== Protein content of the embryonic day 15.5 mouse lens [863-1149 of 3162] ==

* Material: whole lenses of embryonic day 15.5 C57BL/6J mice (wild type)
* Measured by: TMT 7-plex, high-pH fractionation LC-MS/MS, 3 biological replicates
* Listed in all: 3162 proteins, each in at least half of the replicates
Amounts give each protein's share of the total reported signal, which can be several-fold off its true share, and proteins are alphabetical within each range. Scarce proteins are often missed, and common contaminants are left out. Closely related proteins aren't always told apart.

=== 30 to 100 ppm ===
Acetyl-CoA carboxylase 1 (Acaca); Medium-chain specific acyl-CoA dehydrogenase, mitochondrial (Acadm); Acetyl-CoA acetyltransferase, cytosolic (Acat2); Cytoplasmic aconitate hydratase (Aco1); Low molecular weight phosphotyrosine protein phosphatase (Acp1); Alpha-adducin (Add1); Proteasomal ubiquitin receptor ADRM1 (Adrm1); Adenylosuccinate lyase (Adsl); Aflatoxin B1 aldehyde reductase member 2 (Akr7a2); Methylmalonate-semialdehyde/malonate-semialdehyde dehydrogenase [acylating], mitochondrial (Aldh6a1); Alpha-1,3/1,6-mannosyltransferase ALG2 (Alg2); THO complex subunit 4 (Alyref); Amphiphysin (Amph); Annexin A3 (Anxa3/Cul5); AP-1 complex subunit gamma-1 (Ap1g1); DNA repair nuclease/redox regulator APEX1 (Apex1); Apoptosis inhibitor 5 (Api5); ADP-ribosylation factor 5 (Arf5); ADP-ribosylation factor GTPase-activating protein 2 (Arfgap2); Actin-related protein 2/3 complex subunit 5-like protein (Arpc5l); Arsenite methyltransferase (As3mt); Argininosuccinate lyase (Asl); Sodium/potassium-transporting ATPase subunit beta-3 (Atp1b3); Barrier-to-autointegration factor (Banf1); Bcl-2-associated transcription factor 1 (Bclaf1); Myc box-dependent-interacting protein 1 (Bin1).
Flavin reductase (NADPH) (Blvrb); BolA-like protein 2 (Bola2); Basigin (Bsg); Mitotic checkpoint protein BUB3 (Bub3); eIF5-mimic protein 1 (Bzw2/Bzw1); F-actin-capping protein subunit alpha-1 (Capza1/Capza2); Caspase-7 (Casp7); Chromobox protein homolog 5 (Cbx5); Coiled-coil domain-containing protein 25 (Ccdc25); Chromodomain-helicase-DNA-binding protein 4 (Chd4); Cysteine and histidine-rich domain-containing protein 1 (Chordc1); CCHC-type zinc finger nucleic acid binding protein (Cnbp); Collagen alpha-1(XVIII) chain (Col18a1); Coatomer subunit gamma-2 (Copg2); COP9 signalosome complex subunit 5 (Cops5); COP9 signalosome complex subunit 6 (Cops6); COP9 signalosome complex subunit 7a (Cops7a); COP9 signalosome complex subunit 8 (Cops8); Coronin-1B (Coro1b); Coronin-2B (Coro2b); Cytochrome c oxidase subunit 5B, mitochondrial (Cox5b); Adapter molecule crk (Crk); Casein kinase II subunit alpha (Csnk2a1); Catenin delta-1 (Ctnnd1); CTP synthase 1 (Ctps1); Cathepsin Z (Ctsz).
Cullin-5 (Cul5); Cytochrome c1, heme protein, mitochondrial (Cyc1); Cytoplasmic FMR1-interacting protein 1 (Cyfip1/Cyfip2); CXXC motif containing zinc binding protein (Czib); Dephospho-CoA kinase domain-containing protein (Dcakd); Dynactin subunit 3 (Dctn3); Probable ATP-dependent RNA helicase DDX6 (Ddx6); 2,4-dienoyl-CoA reductase [(3E)-enoyl-CoA-producing], mitochondrial (Decr1); Protein DEK (Dek); DnaJ homolog subfamily A member 2 (Dnaja2); DnaJ homolog subfamily B member 11 (Dnajb11); DnaJ homolog subfamily C member 8 (Dnajc8); Developmentally-regulated GTP-binding protein 2 (Drg2); Eukaryotic translation elongation factor 1 epsilon-1 (Eef1e1); Eukaryotic translation initiation factor 1 (Eif1/Eif1b); Eukaryotic initiation factor 4A-II (Eif4a2); Eukaryotic initiation factor 4A-III (Eif4a3); Elongator complex protein 2 (Elp2); Elongator complex protein 3 (Elp3); Echinoderm microtubule-associated protein-like 4 (Eml4); Alpha-endosulfine (Ensa); RNA-binding protein EWS (Ewsr1); Protein FAM136A (Fam136a); Soluble lamin-associated protein of 75 kDa (Fam169a); Mitochondrial fission 1 protein (Fis1); Peptidyl-prolyl cis-trans isomerase FKBP9 (Fkbp9).
Glutamine amidotransferase-like class 1 domain-containing protein 3, mitochondrial (Gatd3); Glutamate--cysteine ligase regulatory subunit (Gclm); ATPase GET3 (Get3); Gamma-glutamylcyclotransferase (Ggct); PDZ domain-containing protein GIPC1 (Gipc1); Glutaminase kidney isoform, mitochondrial (Gls); Glia maturation factor beta (Gmfb); Guanine nucleotide-binding protein G(i) subunit alpha-2 (Gnai2); Guanine nucleotide-binding protein G(s) subunit alpha isoforms XLas (Gnas); Guanine nucleotide-binding protein G(I)/G(S)/G(O) subunit gamma-2 (Gng2); Glycerol-3-phosphate dehydrogenase [NAD(+)], cytoplasmic (Gpd1/Gpd1l); Glutathione peroxidase 1 (Gpx1); Phospholipid hydroperoxide glutathione peroxidase GPX4 (Gpx4); GrpE protein homolog 1, mitochondrial (Grpel1); Histone H2A.Z (H2az1); Histone deacetylase 1 (Hdac1/Hdac2); Haloacid dehalogenase-like hydrolase domain-containing protein 2 (Hdhd2); E3 ubiquitin-protein ligase HECTD1 (Hectd1); Hexokinase-2 (Hk2/Hk1); Heme oxygenase 2 (Hmox2); Heterogeneous nuclear ribonucleoprotein D-like (Hnrnpdl); Heterochromatin protein 1-binding protein 3 (Hp1bp3); 3-hydroxyacyl-CoA dehydrogenase type-2 (Hsd17b10); Very-long-chain 3-oxoacyl-CoA reductase (Hsd17b12); Heat shock 70 kDa protein 4L (Hspa4l); Huntingtin-interacting protein K (Hypk).
Isocitrate dehydrogenase [NAD] subunit alpha, mitochondrial (Idh3a); Immunoglobulin-binding protein 1 (Igbp1); Insulin-like growth factor 2 mRNA-binding protein 2 (Igf2bp2/Igf2bp3); Insulin-like growth factor-binding protein 7 (Igfbp7); Interleukin enhancer-binding factor 2 (Ilf2); Interleukin enhancer-binding factor 3 (Ilf3); MICOS complex subunit Mic60 (Immt); Inosine-5'-monophosphate dehydrogenase 1 (Impdh1/Impdh2); Importin-9 (Ipo9); Ras GTPase-activating-like protein IQGAP1 (Iqgap1); Inosine triphosphate pyrophosphatase (Itpa); Influenza virus NS1A-binding protein homolog (Ivns1abp); Junctional adhesion molecule C (Jam3); Junction plakoglobin (Jup/Ctnnb1); KH domain-containing, RNA-binding, signal transduction-associated protein 1 (Khdrbs1); Kinesin heavy chain isoform 5C (Kif5c); Importin subunit alpha-5 (Kpna1/Kpna6); Laminin subunit beta-1 (Lamb1); LIM and SH3 domain protein 1 (Lasp1); LIM domain and actin-binding protein 1 (Lima1); Protein lin-7 homolog C (Lin7c/Lin7a); Vesicular integral-membrane protein VIP36 (Lman2); Endoplasmic reticulum junction formation protein lunapark (Lnpk); Prolow-density lipoprotein receptor-related protein 1 (Lrp1); U6 snRNA-associated Sm-like protein LSm7 (Lsm7); Putative RNA-binding protein Luc7-like 2 (Luc7l2).
Leucine zipper transcription factor-like protein 1 (Lztfl1); Melanoma-associated antigen D1 (Maged1); Dual specificity mitogen-activated protein kinase kinase 1 (Map2k1); Mitogen-activated protein kinase 3 (Mapk3/Mapk1); S-adenosylmethionine synthase isoform type-2 (Mat2a); DNA replication licensing factor MCM2 (Mcm2); DNA replication licensing factor MCM3 (Mcm3); DNA replication licensing factor MCM4 (Mcm4); DNA replication licensing factor MCM6 (Mcm6); Protein MEMO1 (Memo1); Methionine aminopeptidase 2 (Metap2); Molybdopterin synthase catalytic subunit (Mocs2); 3-mercaptopyruvate sulfurtransferase (Mpst); RNA-binding protein Musashi homolog 1 (Msi1); Mitochondrial amidoxime reducing component 2 (Mtarc2); Myeloid-derived growth factor (Mydgf); N-alpha-acetyltransferase 50 (Naa50); Neural cell adhesion molecule 1 (Ncam1); Protein NDRG1 (Ndrg1); Ubiquitin-like protein NEDD8 (Nedd8); Serine/threonine-protein kinase Nek9 (Nek9); NIF3-like protein 1 (Nif3l1); Nischarin (Nisch); NmrA-like family domain-containing protein 1 (Nmral1); Glycylpeptide N-tetradecanoyltransferase 1 (Nmt1); BOS complex subunit NOMO1 (Nomo1).
NPC intracellular cholesterol transporter 2 (Npc2); Cytosolic purine 5'-nucleotidase (Nt5c2); Nucleobindin-1 (Nucb1); Nuclear mitotic apparatus protein 1 (Numa1); Nuclear transport factor 2 (Nutf2); Nucleoredoxin (Nxn); Oxysterol-binding protein 1 (Osbp); Succinyl-CoA:3-ketoacid coenzyme A transferase 1, mitochondrial (Oxct1); Pterin-4-alpha-carbinolamine dehydratase (Pcbd1/Pcbd2); Protein-L-isoaspartate(D-aspartate) O-methyltransferase (Pcmt1); PEST proteolytic signal-containing nuclear protein (Pcnp); Pyruvate dehydrogenase E1 component subunit alpha, somatic form, mitochondrial (Pdha1); Prefoldin subunit 1 (Pfdn1); Profilin-2 (Pfn2); Prohibitin 1 (Phb1); Phosphatidylinositol-binding clathrin assembly protein (Picalm); Peptidyl-prolyl cis-trans isomerase NIMA-interacting 4 (Pin4); Phosphatidylinositol transfer protein beta isoform (Pitpnb); Platelet-activating factor acetylhydrolase (Pla2g7); Plexin-B2 (Plxnb2); Mitochondrial-processing peptidase subunit alpha (Pmpca); Serine/threonine-protein phosphatase PP1-alpha catalytic subunit (Ppp1ca); Serine/threonine-protein phosphatase PP1-gamma catalytic subunit (Ppp1cc/Ppp1ca/Ppp1cb); Protein phosphatase 1 regulatory subunit 12A (Ppp1r12a); Serine/threonine-protein phosphatase 2A 55 kDa regulatory subunit B alpha isoform (Ppp2r2a); Protein phosphatase 3 catalytic subunit alpha (Ppp3ca).
Serine/threonine-protein phosphatase 5 (Ppp5c); Thioredoxin-dependent peroxide reductase, mitochondrial (Prdx3); Prospero homeobox protein 1 (Prox1); Ribose-phosphate pyrophosphokinase 1 (Prps1); Proteasome subunit beta type-6 (Psmb6); Proteasome activator complex subunit 2 (Psme2); Proteasome activator complex subunit 3 (Psme3); Polypyrimidine tract-binding protein 1 (Ptbp1/Ptbp3); Polypyrimidine tract-binding protein 2 (Ptbp2/Ptbp1/Ptbp3); Parathymosin (Ptms); Serine/threonine-protein phosphatase 2A activator (Ptpa); Tyrosine-protein phosphatase non-receptor type 11 (Ptpn11); Pyrroline-5-carboxylate reductase 2 (Pycr2); Glycogen phosphorylase, brain form (Pygb); Ras-related protein Rab-1B (Rab1b); Ras-related protein Rab-6A (Rab6a); Ras-related protein Ral-A (Rala); RNA-binding protein Raly (Raly); E3 SUMO-protein ligase RanBP2 (Ranbp2); Oligoribonuclease, mitochondrial (Rexo2); RNA-binding protein Ro60 (RO60); Ribosomal protein eL22-like 1 (Rpl22l1); Dolichyl-diphosphooligosaccharide--protein glycosyltransferase subunit 2 (Rpn2); Small ribosomal subunit protein uS14 (Rps29); Ribonucleoside-diphosphate reductase large subunit (Rrm1); Ras suppressor protein 1 (Rsu1).
Protein S100-A11 (S100a11); Small COPII coat GTPase SAR1A (Sar1a/Sar1b); Small COPII coat GTPase SAR1B (Sar1b); Ribosome maturation protein SBDS (Sbds); Saccharopine dehydrogenase-like oxidoreductase (Sccpdh); Sec1 family domain-containing protein 1 (Scfd1); Secernin-1 (Scrn1); Protein SEC13 homolog (Sec13); Vesicle-trafficking protein SEC22b (Sec22b); Protein transport protein Sec23A (Sec23a); SEC23-interacting protein (Sec23ip); Septin-8 (Septin8/Septin11/Septin7); Splicing factor 3A subunit 1 (Sf3a1); Splicing factor 3B subunit 1 (Sf3b1); Mitochondrial 2-oxoglutarate/malate carrier protein (Slc25a11); Large neutral amino acids transporter small subunit 1 (Slc7a5); Structural maintenance of chromosomes protein 1A (Smc1a); Structural maintenance of chromosomes protein 3 (Smc3); U1 small nuclear ribonucleoprotein 70 kDa (Snrnp70); U2 small nuclear ribonucleoprotein B'' (Snrpb2/Snrpa); Small nuclear ribonucleoprotein-associated protein N (Snrpn); Sorting nexin-12 (Snx12/Snx3); Sorting nexin-3 (Snx3); SPARC (Sparc); Sepiapterin reductase (Spr); Signal recognition particle 14 kDa protein (Srp14).
Signal recognition particle subunit SRP54 (Srp54); Serine/arginine repetitive matrix protein 2 (Srrm2); Serrate RNA effector molecule homolog (Srrt); Serine/arginine-rich splicing factor 2 (Srsf2); Serine/arginine-rich splicing factor 4 (Srsf4/Srsf6/Srsf5); Serine/arginine-rich splicing factor 7 (Srsf7/Srsf3); Signal transducing adapter molecule 1 (Stam); E3 ubiquitin-protein ligase CHIP (Stub1); Succinate--CoA ligase [ADP/GDP-forming] subunit alpha, mitochondrial (Suclg1); Succinate--CoA ligase [GDP-forming] subunit beta, mitochondrial (Suclg2); Transcription elongation factor A protein 1 (Tcea1); Treacle protein (Tcof1); Transferrin receptor protein 1 (Tfrc); THUMP domain-containing protein 1 (Thumpd1); Cytotoxic granule associated RNA binding protein TIA1 (Tia1/Tial1); Mitochondrial import inner membrane translocase subunit Tim8 B (Timm8b); Transmembrane emp24 domain-containing protein 2 (Tmed2); Tropomodulin-1 (Tmod1/Tmod2/Tmod3); Thioredoxin-related transmembrane protein 2 (Tmx2); Protein disulfide-isomerase TMX3 (Tmx3); Tumor necrosis factor alpha-induced protein 8 (Tnfaip8); Target of Myb1 membrane trafficking protein (Tom1); Mitochondrial import receptor subunit TOM34 (Tomm34); Tumor protein D52 (Tpd52); Tumor protein D54 (Tpd52l2); TSC22 domain family protein 1 (Tsc22d1/Tsc22d4/Tsc22d3).
Tubulin beta-6 chain (Tubb6); Twinfilin-1 (Twf1); Twinfilin-2 (Twf2/Twf1); Splicing factor U2AF 65 kDa subunit (U2af2); Ubiquitin-like modifier-activating enzyme 6 (Uba6); Ubiquitin-associated protein 2-like (Ubap2l); SUMO-conjugating enzyme UBC9 (Ube2i); Ubiquitin domain-containing protein UBFD1 (Ubfd1); UBX domain-containing protein 4 (Ubxn4); Ubiquitin carboxyl-terminal hydrolase isozyme L3 (Uchl3); Ubiquitin-fold modifier-conjugating enzyme 1 (Ufc1); UTP--glucose-1-phosphate uridylyltransferase (Ugp2); Regulator of nonsense transcripts 1 (Upf1); Cytochrome b-c1 complex subunit 7 (Uqcrb); Cytochrome b-c1 complex subunit Rieske, mitochondrial (Uqcrfs1); Ubiquitin carboxyl-terminal hydrolase 47 (Usp47); Vesicle-associated membrane protein-associated protein B (Vapb/Vapa); Synaptic vesicle membrane protein VAT-1 homolog (Vat1); Vitrin (Vit); Vacuolar protein sorting-associated protein 4B (Vps4b/Vps4a); Tryptophan--tRNA ligase, cytoplasmic (Wars1); WW domain-binding protein 2 (Wbp2); Exportin-7 (Xpo7); Y-box-binding protein 1 (Ybx1); Protein archease (Zbtb8os); Zinc finger CCCH domain-containing protein 15 (Zc3h15).
Zinc finger protein 185 (Znf185).